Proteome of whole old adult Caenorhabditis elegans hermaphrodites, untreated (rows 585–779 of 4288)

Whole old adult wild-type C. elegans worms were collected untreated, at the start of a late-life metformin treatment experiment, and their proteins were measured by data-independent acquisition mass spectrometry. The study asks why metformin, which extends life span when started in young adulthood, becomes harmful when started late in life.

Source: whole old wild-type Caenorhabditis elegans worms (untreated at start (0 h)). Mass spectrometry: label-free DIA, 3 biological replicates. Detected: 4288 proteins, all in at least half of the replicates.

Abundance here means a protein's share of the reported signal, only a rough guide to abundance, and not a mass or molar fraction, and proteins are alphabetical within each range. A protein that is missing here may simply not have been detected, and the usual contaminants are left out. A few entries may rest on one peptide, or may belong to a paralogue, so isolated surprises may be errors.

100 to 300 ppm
  abtm-1 Iron-sulfur clusters transporter ABCB7, mitochondrial [G4SRS5]
  acdh-12 Very long-chain specific acyl-CoA dehydrogenase, mitochondrial [Q19057]
  acdh-9 Isobutyryl-CoA dehydrogenase, mitochondrial [Q95YB2]
  aco-1 Cytoplasmic aconitate hydratase [Q23500]
  adah-1 adenosine deaminase [H2KYI5]
  adh-5 Alcohol dehydrogenase class-3 [Q17335]
  algn-5 dolichyl-phosphate beta-glucosyltransferase [Q8WSL9]
  anp-1 Aminopeptidase [Q1HB04]
  aprt-1 Adenine phosphoribosyltransferase [P91455]
  arf-1 ADP-ribosylation factor 1-like 2 [Q10943]
  asb-1 ATP synthase F(0) complex subunit B1, mitochondrial [Q20053]
  asp-3 Aspartic protease 3 [P55956]
  asp-5 Peptidase A1 domain-containing protein [O01532]
  B0272.3 Probable 3-hydroxyacyl-CoA dehydrogenase B0272.3 [P41938]
  B0507.8 Protein containing ALS2cr12 (ALS2CR12) signature [Q22882]
  brp-1 Bypass of Response to Pheromone in yeast [Q9U1S2]
  C01G6.3 Lipoprotein [Q17572]
  C32F10.8 alanine transaminase [O01685]
  C35B1.5 Thioredoxin domain-containing protein [O45060]
  C36A4.4 Probable UDP-N-acetylglucosamine pyrophosphorylase [Q18493]
  calu-1 Reticulocalbin-3 [G5EBH7]
  cap-1 F-actin-capping protein subunit alpha [P34685]
  cars-1 Cysteine--tRNA ligase, cytoplasmic [A0A061ACL3]
  cct-1 T-complex protein 1 subunit alpha [P41988]
  cct-3 T-complex protein 1 subunit gamma [Q9N4J8]
  cct-5 T-complex protein 1 subunit epsilon [P47209]
  CELE_D1086.10 DUF281 domain-containing protein [B1Q273]
  CELE_D2092.4 Thioredoxin domain-containing protein [P91194]
  CELE_E02D9.1 K Homology domain-containing protein [Q8MXD9]
  CELE_F25E2.2 Abnormal cell migration protein 18-like fibronectin type I domain-containing protein [G4SF79]
  CELE_F29B9.11 Cytochrome c oxidase polypeptide VIIc [Q9GYI1]
  CELE_F42A10.5 Protein CDV3 homolog [Q20310]
  CELE_F44E5.1 ATP synthase subunit e, mitochondrial [Q9XU97]
  CELE_F46A8.5 Galectin [O01331]
  CELE_F46H5.7 AMPK1_CBM domain-containing protein [H2L048]
  CELE_F53F1.2 NADP-dependent oxidoreductase domain-containing protein [P91997]
  CELE_F53H4.2 DUF19 domain-containing protein [Q93778]
  CELE_F56F11.4 AAA+ ATPase domain-containing protein [Q8MXF1]
  CELE_H01G02.1 Apple domain-containing protein [E3W759]
  CELE_K07E3.4 formate--tetrahydrofolate ligase [Q21284]
  CELE_T19D12.4 VWFA domain-containing protein [O76836]
  CELE_T21H3.1 Fungal lipase-type domain-containing protein [H2KZV5]
  CELE_Y16B4A.2 Carboxypeptidase [K8ESM2]
  CELE_Y69E1A.5 Phosphatidylethanolamine-binding protein [Q9XW37]
  CELE_ZK1058.9 Uncharacterized protein [C9IY22]
  CELE_ZK1321.4 PDZ domain-containing protein [G5EFP2]
  CELE_ZK813.7 Neuropeptide-Like Protein [A5HU91]
  CELE_ZK829.7 Enoyl reductase (ER) domain-containing protein [Q23624]
  chaf-2 CAF1B/HIR1 beta-propeller domain-containing protein [Q95XL8]
  chc-1 Probable clathrin heavy chain 1 [P34574]
  cif-1 COP9/Signalosome and eIF3 complex-shared subunit 1 [Q94261]
  cisd-1 CDGSH iron-sulfur domain-containing protein 2 homologue [A7LPG5]
  clec-146 C-type lectin domain-containing protein [B7WNB3]
  clec-266 C-type lectin domain-containing protein [H2KZ06]
  clec-91 C-type lectin domain-containing protein 91 [Q94417]
  col-184 Nematode cuticle collagen N-terminal domain-containing protein [I2HA94]
  col-19 Cuticle collagen 19 [P18835]
  copa-1 Coatomer subunit alpha [Q9N4H7]
  copb-2 Probable coatomer subunit beta' [Q20168]
  cox-6c Mitochondrial cytochrome c oxidase subunit VIc/VIIs domain-containing protein [O76367]
  ctc-2 Cytochrome c oxidase subunit 2 [P24894]
  cysl-2 Bifunctional L-3-cyanoalanine synthase/cysteine synthase [O45679]
  dap-1 Mammalian cell Death Associated Protein related [Q22850]
  dct-18 DAF-16/FOXO Controlled, germline Tumor affecting [O62277]
  dhc-1 Dynein heavy chain, cytoplasmic [Q19020]
  dig-1 Mesocentin [Q09165]
  dkc-1 Putative H/ACA ribonucleoprotein complex subunit 4 [O17919]
  dnpp-1 Aspartyl aminopeptidase [Q19087]
  dod-23 Downstream Of DAF-16 (Regulated by DAF-16) [Q20615]
  eif-3.H Eukaryotic translation initiation factor 3 subunit H [O01974]
  epi-1 Laminin-like protein epi-1 [Q21313]
  F09E5.3 Putative deoxyribose-phosphate aldolase [Q19264]
  F13B12.1 IWS1-like protein [Q19375]
  F15G9.1 Uncharacterized protein F15G9.1 [Q10033]
  F26H9.5 Probable phosphoserine aminotransferase [P91856]
  F49C12.11 Translation machinery-associated protein 7 homolog [Q20588]
  fah-1 Fumarylacetoacetase [Q94272]
  fau-1 Ubiquitin-like domain-containing protein [Q18231]
  faxc-1 GST N-terminal domain-containing protein [Q9NA74]
  frm-1 Moesin/ezrin/radixin homolog 1 [G5EEG8]
  gana-1 Alpha-galactosidase [Q21801]
  garr-1 Probable H/ACA ribonucleoprotein complex subunit 1-like protein [Q9TYK1]
  glh-1 ATP-dependent RNA helicase glh-1 [P34689]
  glrx-10 Glutaredoxin-1 [Q9N456]
  goa-1 Guanine nucleotide-binding protein G(o) subunit alpha [P51875]
  got-1.2 Aspartate aminotransferase, cytoplasmic [Q22067]
  gpb-1 Guanine nucleotide-binding protein subunit beta-1 [P17343]
  gpd-3 Glyceraldehyde-3-phosphate dehydrogenase 3 [P17330]
  grd-14 GRounDhog (Hedgehog-like family) [O02153]
  gsp-2 Serine/threonine-protein phosphatase PP1-beta [P48727]
  haao-1 3-hydroxyanthranilate 3,4-dioxygenase [Q19341]
  hphd-1 Hydroxyacid-oxoacid transhydrogenase, mitochondrial [Q9U2M4]
  hprt-1 Hypoxanthine phosphoribosyltransferase [Q9NF11]
  hsp-12.2 Heat shock protein Hsp-12.2 [P34328]
  hsp-17 SHSP domain-containing protein [Q20660]
  iars-1 Isoleucine--tRNA ligase, cytoplasmic [Q21926]
  ivd-1 Isovaleryl-CoA dehydrogenase, mitochondrial [G5EEH6]
  kars-1 Lysine--tRNA ligase [Q22099]
  kola-3 EGF-like domain-containing protein [H2KYC9]
  kola-5 EGF-like domain-containing protein [Q9XUF9]
  ldp-1 Lipid droplet localized protein [Q9GZE9]
  lec-9 Galectin [G5EC10]
  let-418 Protein let-418 [G5EBZ4]
  let-754 Adenylate kinase [P34346]
  let-767 Very-long-chain 3-oxooacyl-coA reductase let-767 [Q09517]
  lon-3 Cuticle collagen lon-3 [Q23628]
  maph-1.1 Microtubule-associated protein homolog maph-1.1 [P91859]
  mars-1 Methionine--tRNA ligase, cytoplasmic [Q20970]
  mbug-1 CUB-like domain-containing protein [G5EC22]
  mce-1 Methylmalonyl-CoA epimerase, mitochondrial [G5EEG4]
  mlc-5 Myosin-2 essential light chain [Q9XVI9]
  mlt-11 Papilin [B9WRT9]
  moma-1 MICOS complex subunit MIC27 [Q21154]
  msa-1 Transmembrane protein [P91844]
  nab-1 Neurabin-1 [H2KYW1]
  ncs-2 Neuronal calcium sensor 2 [P36609]
  ndub-10 NADH dehydrogenase [ubiquinone] 1 beta subcomplex subunit 10 [Q93831]
  ndub-11 NADH dehydrogenase [ubiquinone] 1 beta subcomplex subunit 11, mitochondrial [O44509]
  ndub-7 NADH dehydrogenase [ubiquinone] 1 beta subcomplex subunit 7 [P90789]
  nduv-2 Probable NADH dehydrogenase [ubiquinone] flavoprotein 2, mitochondrial [Q20719]
  nkb-1 Sodium/potassium-transporting ATPase subunit beta-1 [Q93235]
  nmt-1 Probable glycylpeptide N-tetradecanoyltransferase [P46548]
  nol-56 Nucleolar protein 56 [Q21276]
  ostb-1 Dolichyl-diphosphooligosaccharide--protein glycosyltransferase 48 kDa subunit [P45971]
  paa-1 Probable serine/threonine-protein phosphatase PP2A regulatory subunit [Q09543]
  pars-1 proline--tRNA ligase [Q22620]
  pbs-4 Proteasome subunit beta type-2 [P91477]
  pdi-6 Protein disulfide-isomerase A6 homolog [Q11067]
  pgm-1 phosphoglucomutase (alpha-D-glucose-1,6-bisphosphate-dependent) [Q21742]
  phb-1 Mitochondrial prohibitin complex protein 1 [Q9BKU4]
  phb-2 Mitochondrial prohibitin complex protein 2 [P50093]
  phdh-1 D-3-phosphoglycerate dehydrogenase [O17626]
  plp-1 Transcriptional activator plp-1 [Q94230]
  ppm-1.A Protein phosphatase ppm-1.A [Q19775]
  ppm-1.G Protein phosphatase ppm-1.G [P49595]
  pyc-1 Pyruvate carboxylase 1 [O17732]
  R53.4 Putative ATP synthase subunit f, mitochondrial [Q22021]
  rab-6.1 Ras-related protein rab-6.1 [P34213]
  rab-8 Rab8 [G5EFC1]
  rad-23 UV excision repair protein RAD23 [Q23451]
  ran-4 Probable nuclear transport factor 2 [Q21735]
  rbm-3.1 RRM domain-containing protein [O45712]
  rho-1 Ras-like GTP-binding protein rhoA [Q22038]
  ribo-1 Dolichyl-diphosphooligosaccharide--protein glycosyltransferase subunit 1 [Q9GZH4]
  ril-1 RNAi-Induced Longevity [O17694]
  rml-1 UTP--glucose-1-phosphate uridylyltransferase [Q9XUS6]
  rpl-13A Large ribosomal subunit protein uL13 [Q27389]
  rpl-39 Large ribosomal subunit protein eL39 [P52814]
  rpn-1 26S proteasome non-ATPase regulatory subunit 2 [Q9GZH5]
  rpn-13 Proteasomal ubiquitin receptor ADRM1 homolog [Q09289]
  rpn-3 26S proteasome non-ATPase regulatory subunit 3 [Q04908]
  rpn-6.1 Probable 26S proteasome regulatory subunit rpn-6.1 [Q20938]
  rpn-8 26S proteasome non-ATPase regulatory subunit 7 [O61792]
  rpt-3 Probable 26S proteasome regulatory subunit 6B [P46502]
  rpt-5 26S protease regulatory subunit 6A [O76371]
  rsp-1 Probable splicing factor, arginine/serine-rich 1 [Q23121]
  rsp-2 Probable splicing factor, arginine/serine-rich 2 [Q23120]
  rsp-6 Probable splicing factor, arginine/serine-rich 6 [Q18409]
  sar-1 Small COPII coat GTPase SAR1 [Q23445]
  sdha-1 Succinate dehydrogenase [ubiquinone] flavoprotein subunit, mitochondrial [Q09508]
  sdhb-1 Succinate dehydrogenase [ubiquinone] iron-sulfur subunit, mitochondrial [Q09545]
  sec-61.b Protein transport protein Sec61 subunit beta [Q95XS2]
  skr-1 Skp1-related protein [G5ECU1]
  spp-10 Saposin B-type domain-containing protein [Q4JFH6]
  sqv-4 UDP-glucose 6-dehydrogenase [Q19905]
  srap-1 Apple domain-containing protein [G5ECB4]
  sti-1 Stress-induced-phosphoprotein 1 [O16259]
  sucl-1 Succinate--CoA ligase [ADP/GDP-forming] subunit alpha, mitochondrial [P53596]
  sup-26 RRM domain-containing protein [D5MCQ2]
  T22D1.3 Inosine-5'-monophosphate dehydrogenase [Q9GZH3]
  T25B9.9 6-phosphogluconate dehydrogenase, decarboxylating [Q17761]
  tald-1 Transaldolase [Q966C7]
  tat-4 [H2KZ37]
  tbb-4 Tubulin beta-4 chain [P41937]
  tbh-1 Tyramine beta-hydroxylase [Q9XTQ6]
  tfg-1 Protein tfg-1 [Q9U1W1]
  thoc-3 WD_REPEATS_REGION domain-containing protein [P91867]
  tppp-1 Tubulin polymerization-promoting protein homolog [P91127]
  tspo-1 TspO/MBR family protein [B3WFW9]
  ttr-17 Transthyretin-like family protein [Q9XWL1]
  ttr-18 Transthyretin-like family protein [Q17473]
  ubc-13 Ubiquitin-conjugating enzyme E2 13 [Q95XX0]
  ubc-18 Ubiquitin-conjugating enzyme E2 ubc-18 [Q21633]
  ubh-4 Ubiquitin carboxyl-terminal hydrolase ubh-4 [Q09444]
  ucr-2.1 Peptidase_M16 domain-containing protein [G5ED31]
  unc-108 Ras-related protein Rab-2 [O01577]
  unc-44 AO66 ankyrin [G5ECZ1]
  unc-60 Actin-depolymerizing factor 2, isoform c [Q07749]
  unc-70 Spectrin beta chain [E0AHA7]
  upb-1 Beta-ureidopropionase [Q19437]
  usp-14 Ubiquitin carboxyl-terminal hydrolase 14 [Q17361]
  Y37D8A.2 Putative phospholipase B-like 1 [Q9XWV2]
  Y45F10C.2 UPF0375 protein Y45F10C.2 [O45941]
  Y48B6A.1 Ribosome biogenesis protein BOP1 homolog [Q9U2A9]
  Y54F10AM.8 Putative phospholipase B-like 3 [Q9BL07]